## Effect of tunicamycin-induced ER stress on RNase-resistant IGF2BP3 co-immunoprecipitates in human HCT116 cells

Endogenous IGF2BP3 was immunoprecipitated from HCT116 colorectal carcinoma cells treated with 5 µg/ml tunicamycin or DMSO vehicle for 4 h. The beads were washed with RNase, so the remaining partners are largely bound independently of RNA. Tunicamycin blocks N-linked glycosylation and activates the unfolded protein response, whose sensors include the kinase and endoribonuclease IRE1 (ERN1).

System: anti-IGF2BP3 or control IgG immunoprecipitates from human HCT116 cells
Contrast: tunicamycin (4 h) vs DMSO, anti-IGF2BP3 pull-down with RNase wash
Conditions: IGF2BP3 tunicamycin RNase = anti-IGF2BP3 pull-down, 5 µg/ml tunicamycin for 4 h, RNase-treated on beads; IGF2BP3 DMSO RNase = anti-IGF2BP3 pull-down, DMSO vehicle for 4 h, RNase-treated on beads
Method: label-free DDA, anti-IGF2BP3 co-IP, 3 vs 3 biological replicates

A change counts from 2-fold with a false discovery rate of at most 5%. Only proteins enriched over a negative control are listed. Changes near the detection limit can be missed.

Of 3086 proteins tested, 1 was higher and 14 lower in “IGF2BP3 tunicamycin RNase” than in “IGF2BP3 DMSO RNase”.

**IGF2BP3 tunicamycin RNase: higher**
symbol	description	fold_change	q
ERN1	Serine/threonine-protein kinase/endoribonuclease IRE1	2.1x	0.01

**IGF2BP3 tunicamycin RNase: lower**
gene	protein_name	fold_change	q
NMU	Neuromedin-U	4.5x	0.02
E2F3	Transcription factor E2F3	3.1x	0.008
NPW	Neuropeptide W	3x	0.01
RBIS	Ribosomal biogenesis factor	2.8x	0.008
SRSF10	Serine/arginine-rich splicing factor 10	2.8x	0.05
MCL1	Induced myeloid leukemia cell differentiation protein Mcl-1	2.7x	0.008
USP1	Ubiquitin carboxyl-terminal hydrolase 1	2.6x	0.04
DNAAF10	Dynein axonemal assembly factor 10	2.3x	0.04
MYC	Myc proto-oncogene protein	2.3x	0.01
PHRF1	PHD and RING finger domain-containing protein 1	2.2x	0.05
BCL9L	B-cell CLL/lymphoma 9-like protein	2.2x	0.01
APLP2	Amyloid beta precursor like protein 2	2.1x	0.01
MDK	Midkine	2.1x	0.04
ZFP36L1	mRNA decay activator protein ZFP36L1	2x	0.05

The ER stress sensor IRE1 (ERN1) is recovered at higher levels under tunicamycin, in line with the study's finding that ER stress enhances IGF2BP3's association with IRE1. Several short-lived proteins, among them MYC, MCL1 and E2F3, are recovered at lower levels; this may partly reflect their reduced cellular abundance during ER stress.